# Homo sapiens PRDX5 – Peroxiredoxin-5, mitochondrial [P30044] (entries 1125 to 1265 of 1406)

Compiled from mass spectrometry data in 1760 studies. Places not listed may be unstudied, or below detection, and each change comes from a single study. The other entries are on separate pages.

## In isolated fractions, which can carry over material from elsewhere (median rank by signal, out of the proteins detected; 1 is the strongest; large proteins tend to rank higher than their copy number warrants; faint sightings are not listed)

* HEK293F cells, cytosol  #650 of 2900 (1 study)
* HS-5 cells, culture medium  #530 of 1900 (1 study)
* HEK293T cells, REEP5-positive ER membrane vesicles  #740 of 3700 (1 study)
* H1299 cells, nuclear inclusions  #710 of 3300 (1 study)
* kidney organoids, extracellular matrix  #740 of 3500 (1 study)
* PC-3 cells, membranes  #840 of 4600 (1 study)
* Jurkat cells, extracellular vesicles  #840 of 4600 (1 study)
* NCI-H358 tumoroids, extracellular matrix extract  #620 of 2500 (1 study)
* HEK293F cells, cytoplasm  #990 of 5700 (1 study)
* MDA-MB-231 cells, culture medium  #660 of 2500 (2 studies, 520 to 810)
* dental pulp stem cells, culture medium  #640 of 2300 (1 study)
* K562 cells, lysosomes  #830 of 3700 (1 study)
* MOLM-13 cells, mitochondria  #620 of 2100 (1 study)
* K562 cells, mitochondria insoluble fraction  #700 of 2700 (1 study)
* kidney organoids, cellular fraction  #890 of 4100 (1 study)
* HT-29 cells, extracellular vesicles  #690 of 2300 (1 study)
* RPMI 8226 cells, cell surface  #740 of 2600 (2 studies, 470 to 1000)
* NB-EBC1 cells, plasma membrane  #1000 of 5000 (1 study)
* fibroblasts, organelles  #1200 of 6700 (1 study)
* neuroblastoma xenograft, plasma membrane  #980 of 4300 (1 study)
* ASC52telo cells, extracellular vesicles  #940 of 3700 (1 study)
* cerebral cortex, microvessels  #1200 of 6100 (1 study)
* fibroblasts, organelles (Homo sapiens with Murine respirovirus)  #1300 of 6700 (1 study)
* HEK293 cells, cytosol  #980 of 3500 (1 study)
* SH-SY5Y cells, plasma membrane  #1100 of 4600 (1 study)
* PC-3 cells, extracellular vesicles  #1000 of 3600 (1 study)
* A549 cells, late endosomes (Homo sapiens with Influenza A virus)  #1500 of 7200 (1 study)
* A549 cells, early endosomes (Homo sapiens with Influenza A virus)  #1500 of 7400 (1 study)
* NLF cells, plasma membrane  #1200 of 4300 (1 study)
* RPE1 cells, chromatin  #1200 of 4600 (1 study)
* fibroblasts, nucleus  #1500 of 6600 (1 study)
* HEK293T cells, extracellular vesicles  #1200 of 4200 (1 study)
* liver, microsomes  #1100 of 3800 (1 study)
* K562 cells, NP-40-soluble fraction  #1400 of 5400 (1 study)
* fibroblasts, nucleus (Homo sapiens with Murine respirovirus)  #1600 of 6600 (1 study)
* foreskin fibroblasts, nucleus  #1300 of 4500 (1 study)
* HEK293T cells, microsomes  #1600 of 6400 (1 study)
* IMR-90 cells, insoluble fraction  #1800 of 7300 (1 study)

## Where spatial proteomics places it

* mitochondrion  Flp-In 293 cells, MRC-5 cells, fibroblasts, HFFF2 cells, U2OS cells, HEK293 cells, A549 cells

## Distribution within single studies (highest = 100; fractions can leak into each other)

* hCMEC/D3 cells crude membranes 100, hCMEC/D3 cells plasma membrane 96, HBMEC/ciB cells crude membranes 51, HBMEC/ciB cells plasma membrane 48
* SK-BR-3 cells 100, HCC1569 cells 89, HCC70 cells 86, HCC1937 cells 71, down to LCC2 cells 49
* HCC1419 cells 100, T47D cells 90, SUM149PT cells 78, MCF7 cells 68, down to CAL-51 cells 39
* cortical neurons 100, neural progenitor cells 44, induced pluripotent stem cells 28
* hepatocytes 100, Kupffer cells 61, hepatic stellate cells 38, liver sinusoidal endothelial cells 25
* foreskin fibroblasts 100, induced pluripotent stem cells 44, embryoid bodies 39
* A-498 cells 100, ACHN cells 94, Caki-2 cells 86, ECRF24 cells 62, down to Caki-1 cells 45
* ME-1 cells 100, SD-1 cells 85, MM1 cells 84, SKM-1 cells 83, down to OCI-AML2 cells 26
* TALL-104 cells 100, COG-LL-394h cells 99, MN-60 cells 96, CCRF-SB cells 77, down to NALM-6 cells 33
* TT cells 100, COR-L24 cells 47, KYSE-270 cells 28, SU.86.86 cells 19
* AsPC-1 cells 100, Hs 766T cells 98, PL45 cells 45, MIA PaCa-2 cells 38
* cerebellar white matter 100, subplate 99, cerebellar cortex 94, spinal cord 91, down to medial ganglionic eminence 42
* CAL-33 cells 100, SK-N-AS cells 75, Jurkat cells 70, HEK293T cells 29
* adipocytes 100, stromal vascular fraction 62, white adipose tissue 50
* U2OS cells 100, RPE1 cells 78, HCT116 cells 47, HEK293T cells 25
* SNU-387 cells 100, PLC/PRF/5 cells 93, Hep3B cells 85, HuH-1 cells 80, down to HLF cells 36
* Panc 10.05 cells 100, SW1990 cells 99, AsPC-1 cells 64, HPAC cells 62, down to MIA PaCa-2 cells 23
* LNCaP cells 100, GAMG cells 99, HepG2 cells 65, MCF7 cells 56, down to HEK293 cells 16
* SNU-387 cells 100, PLC/PRF/5 cells 93, Hep3B cells 85, HuH-1 cells 80, down to HLF cells 35
* NCI-H23 cells culture medium 100, NCI-H1975 cells culture medium 93, NCI-H1437 cells culture medium 49
* OVSAHO cells 100, CaOV3 cells 60, KURAMOCHI cells 44, IGROV1 cells 29, down to ES-2 cells 17
* reticulocytes 100, bone marrow reticulocytes 77, red blood cells 28
* fractions of neural stem cells: whole 100, cytosol 99, nucleus 37
* fractions of DiFi cells: extracellular vesicles 100, heavy extracellular vesicles 22
* MCF10A cells 100, BT-549 cells 51, MDA-MB-231 cells 42
* fractions of HEK293T cells: REEP5-positive ER membrane vesicles 100, whole 64, microsomes 42
* fractions of HEK293T cells: whole 100, SEC61b-positive ER membrane vesicles 61, microsomes 44
* fractions of MDA-MB-231 cells: motile vesicles 100, blebbisomes 44, large extracellular vesicles 34, small extracellular vesicles 13

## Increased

* 6 Gy irradiation (48 h) vs untreated, in PBRM1 knockout cells [human 1BR3-hTERT immortalized fibroblasts]: 1.7-fold (n=2)
* vemurafenib (24 h) vs untreated [human A375 melanoma cells]: 1.9-fold (n=3)
* gefitinib (48 h) vs untreated, both with BCL6 siRNA [human A431 epidermoid carcinoma cells]: 1.5-fold (n=3)
* doxycycline-induced EWSR1-FLI1 knockdown vs untreated [human A673 Ewing sarcoma cells with doxycycline-inducible EWSR1-FLI1 shRNA]: 1.8-fold (n=3)
* adrenocortical tumour vs normal adrenal tissue [adrenal gland tissue from children]: 1.8-fold (n=32)
* day 13 vs day 7 of culture, cells from healthy lungs [primary human alveolar type 2 epithelial cells cultured in decellularized human lung slices (newly synthesized proteins)]: 1.6-fold (n=5)
* term vs second trimester gestation [extracellular vesicles isolated from human amniotic fluid]: 1.6-fold (n=6)
* CRP-XL (10 µg/ml, 5 min) vs resting [washed blood platelets from healthy adult volunteers]: 1.7-fold (n=5)
* TWS119 (7 µmol/L) vs DMSO [chronically stimulated human primary CD8+ T cells expanded in culture]: 1.8-fold (n=3)
* day 70 vs day 0 of differentiation [human cerebral organoids derived from stem cells]: 1.6-fold (n=4)
* day 120 vs day 0 of differentiation [human cerebral organoids derived from stem cells]: 1.7-fold (n=4)
* subarachnoid hemorrhage vs control [cerebrospinal fluid from human patients]: 1.8-fold (n=4)
* neurons vs neural progenitor cells [cortical neurons differentiated from human induced pluripotent stem cells vs neural progenitor cells differentiated from human induced pluripotent stem cells]: 2.2-fold (n=6)
* cortical organoids (IDMA medium) vs undifferentiated iPSCs [10-week cortical organoids differentiated from human induced pluripotent stem cells vs human induced pluripotent stem cells (UCLiOO017-A-1 line)]: 2.4-fold (n=3)
* cortical organoids (BrainPhys medium) vs undifferentiated iPSCs [10-week cortical organoids differentiated from human induced pluripotent stem cells vs human induced pluripotent stem cells (UCLiOO017-A-1 line)]: 3.6-fold (n=3)
* 30 days of differentiation vs undifferentiated stem cells [human neocortex-derived neuroepithelial stem cell cultures]: 3-fold (n=3)
* 60 days of differentiation vs undifferentiated stem cells [human neocortex-derived neuroepithelial stem cell cultures]: 2.6-fold (n=3)
* 120 days of differentiation vs undifferentiated stem cells [human neocortex-derived neuroepithelial stem cell cultures]: 4-fold (n=2)
* rosiglitazone vs solvent control [adipocytes differentiated in culture from stromal vascular fraction cells of human subcutaneous adipose tissue]: 1.6-fold (n=7)
* embryoid body differentiation vs undifferentiated stem cells [embryoid bodies differentiated from human HS980 embryonic stem cells vs human HS980 embryonic stem cells]: 1.5-fold (n=3)
* polychromatophilic stage vs late basophilic stage [FACS-sorted erythroid cells from in vitro differentiation of human CD34+ hematopoietic stem and progenitor cells]: 1.6-fold (n=4)
* orthochromatic stage vs polychromatophilic stage [FACS-sorted erythroid cells from in vitro differentiation of human CD34+ hematopoietic stem and progenitor cells]: 2.1-fold (n=4)
* doxycycline-induced EWSR1-FLI1 knockdown vs untreated [human EW-7 Ewing sarcoma cells with doxycycline-inducible EWSR1-FLI1 shRNA]: 1.7-fold (n=3)
* conditioned medium from UVA-irradiated NHEK vs from non-irradiated NHEK [human HaCaT keratinocyte cell line]: 1.9-fold (n=7)
* gefitinib-resistant HCC827/GR vs parental HCC827 [human HCC827 lung adenocarcinoma cells]: 2.6-fold (n=3)
* CSC-enriched spheroids in serum-free 3D culture vs adherent parental cells in serum-containing medium [human HCT116 colorectal cancer cells]: 2-fold (n=3)
* Httex1 72Q vs Httex1 16Q [urea-soluble insoluble fraction of human HEK293 cells transfected with huntingtin exon 1 constructs]: 3.5-fold (n=3)
* LYSET knockout vs wild type [lysosomes purified from human HEK293T cells]: 1.6-fold (n=3)
* day 12 of hepatogenic differentiation vs day 0 undifferentiated [human induced pluripotent stem cells undergoing hepatogenic differentiation]: 1.5-fold (n=4)
* day 12 of HC3X differentiation vs day 0 undifferentiated [human induced pluripotent stem cells undergoing hepatogenic differentiation]: 2.1-fold (n=4)
* day 20 of HC3X differentiation vs day 0 undifferentiated [human induced pluripotent stem cells undergoing hepatogenic differentiation]: 2.7-fold (n=4)
* venetoclax-azacitidine resistant subline vs parental [human HL-60 acute myeloid leukemia cells]: 1.9-fold (n=4)
* ATRA (10 µM, 72 h) vs no ATRA, wild type [human HL-60 cells]: 1.5-fold (n=2)
* narciclasine (24 h) vs DMSO [human HMC3 microglial cells]: 1.8-fold (n=3)
* Torin2 (24 h) vs DMSO [human HMC3 microglial cells]: 1.9-fold (n=3)
* PHD2 and GSTP1 double knockout vs control [human HT29 colorectal cancer cells]: 2.1-fold (n=3)
* ionizing radiation-induced senescence vs proliferating cells [human hTERT RPE-1 retinal pigment epithelial cells]: 2.1-fold (n=4)
* Zika virus infection vs mock, in empty-vector control cells [human Huh7.5 hepatoma cells transduced with lentivirus]: 1.9-fold (n=4)
* dengue virus 2 infection vs mock, in empty-vector control cells [human Huh7.5 hepatoma cells transduced with lentivirus]: 2-fold (n=5)
* day 7 vs day 0 of differentiation [human imBMEP-A immortalized bone marrow erythroid progenitor cells]: 9.4-fold (n=8)
* replicative senescent vs proliferative [NP-40-insoluble fraction of human IMR90 lung fibroblasts]: 2.6-fold (n=4)
* replicative senescent vs proliferative, both ATP-supplemented [NP-40-insoluble fraction of human IMR90 lung fibroblasts]: 1.9-fold (n=4)
* Inflachromene (5 days) vs untreated [proliferative early-passage human IMR90 lung fibroblasts]: 1.6-fold (n=3)
* serum starvation (0.01% FBS, 1 day) vs complete medium [proliferative early-passage human IMR90 lung fibroblasts]: 2-fold (n=3)
* induced hepatocytes vs iPSCs, both control [induced hepatocytes differentiated from human iPSCs in culture vs human induced pluripotent stem cells]: 2.6-fold (n=5)
* Ngn2-induced neurons (18 days) vs hiPSCs [human hiPSC-derived Ngn2-induced neurons vs human hiPSCs]: 3.8-fold (n=2)
* day 2 vs day 0 of neuronal differentiation [H9 human embryonic stem cells differentiating into induced neurons by NGN2 induction]: 1.5-fold (n=2)
* day 4 vs day 0 of neuronal differentiation [H9 human embryonic stem cells differentiating into induced neurons by NGN2 induction]: 1.8-fold (n=2)
* day 6 vs day 0 of neuronal differentiation [H9 human embryonic stem cells differentiating into induced neurons by NGN2 induction]: 2.1-fold (n=2)
* day 8 vs day 0 of neuronal differentiation [H9 human embryonic stem cells differentiating into induced neurons by NGN2 induction]: 2.6-fold (n=2); this study has 2 more such comparisons
* 9 days of differentiation vs undifferentiated iPSCs [human iPSC-derived NGN2-induced glial-free excitatory neurons (igNeurons) differentiated from iPSCs]: 3.5-fold (n=3)
* day 40 neurons vs undifferentiated iPSCs [human iPSC-derived NGN2-induced glial-free excitatory neurons (igNeurons) differentiated from iPSCs]: 4.2-fold (n=3)
* day 7 of neuronal induction vs undifferentiated iPSCs [human iPSC-derived cells carrying doxycycline-inducible NGN2, cultured feeder-free]: 3.5-fold (n=3)
* day 14 of neuronal induction vs undifferentiated iPSCs [human iPSC-derived cells carrying doxycycline-inducible NGN2, cultured feeder-free]: 3.7-fold (n=3)
* day 60 vs day 5 of maturation, wild type [human iPSC-derived cardiomyocytes]: 5-fold (n=3)
* day 60 vs day 5 of maturation, cTnC D65A mutant [human iPSC-derived cardiomyocytes]: 3-fold (n=3)
* iPSC-derived endothelial cells (day 21) vs undifferentiated iPSCs [human iPSC-derived endothelial cells vs human induced pluripotent stem cells]: 1.7-fold (n=3)
* day 17 of differentiation vs day 0 [human induced pluripotent stem cells differentiated into keratinocytes in culture]: 2.8-fold (n=5)
* day 7 of neuronal differentiation vs undifferentiated iPSCs [human KOLF2.1J iPSCs differentiated into neurons in culture]: 2.7-fold (n=5)
* day 10 of neuronal differentiation vs undifferentiated iPSCs [human KOLF2.1J iPSCs differentiated into neurons in culture]: 4.8-fold (n=5)
* day 14 of neuronal differentiation vs undifferentiated iPSCs [human KOLF2.1J iPSCs differentiated into neurons in culture]: 6.1-fold (n=5)
* day 21 of neuronal differentiation vs undifferentiated iPSCs [human KOLF2.1J iPSCs differentiated into neurons in culture]: 5.9-fold (n=5)
* day 28 of neuronal differentiation vs undifferentiated iPSCs [human KOLF2.1J iPSCs differentiated into neurons in culture]: 7-fold (n=5)
* day 3 vs day 0 of doxycycline-induced NGN3 differentiation [human NGN3-inducible iPSC-derived neurons (NGN3m line) differentiated in culture]: 1.9-fold (n=3)
* day 5 vs day 0 of doxycycline-induced NGN3 differentiation [human NGN3-inducible iPSC-derived neurons (NGN3m line) differentiated in culture]: 2.6-fold (n=3)
* day 4 of differentiation vs day 0 iPSCs [human Ff-I01 iPSCs differentiated into hepatocyte-like cells in 2D culture]: 1.3-fold (n=2)
* day 7 of differentiation vs day 0 iPSCs [human Ff-I01 iPSCs differentiated into hepatocyte-like cells in 2D culture]: 1.5-fold (n=3)
* day 13 of differentiation vs day 0 iPSCs [human Ff-I01 iPSCs differentiated into hepatocyte-like cells in 2D culture]: 1.4-fold (n=3)
* day 17 of differentiation vs day 0 iPSCs [human Ff-I01 iPSCs differentiated into hepatocyte-like cells in 2D culture]: 2.6-fold (n=2)
* day 21 of differentiation vs day 0 iPSCs [human Ff-I01 iPSCs differentiated into hepatocyte-like cells in 2D culture]: 2.1-fold (n=3)
* basal-out suspension culture vs Matrigel culture, both in differentiation medium for 6 days [human jejunal enteroids derived from adult stem cells]: 2.2-fold (n=4)
* apical-out suspension culture vs Matrigel culture, both in differentiation medium for 6 days [human jejunal enteroids derived from adult stem cells]: 2.7-fold (n=4)
* PMA vs untreated, in SNORD127-inactivated cells [human K562 cells with SNORD127 gene inactivated]: 2.6-fold (n=3)
* PMA vs untreated, in SNORD98-inactivated cells [human K562 cells with SNORD98 gene inactivated]: 1.9-fold (n=4)